# ICAM3, EntrezGene in Bos taurus

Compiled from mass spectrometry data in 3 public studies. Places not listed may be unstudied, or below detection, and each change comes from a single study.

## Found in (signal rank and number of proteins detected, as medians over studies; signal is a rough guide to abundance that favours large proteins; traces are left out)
milk somatic cells	no. 370 of 1500 (1 study)
peripheral blood lymphocytes	no. 840 of 1900 (1 study)

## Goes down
heat inactivation after EV depletion vs heat inactivation before EV depletion — small extracellular vesicles isolated by ultracentrifugation from foetal bovine serum — 3.1x (n=3)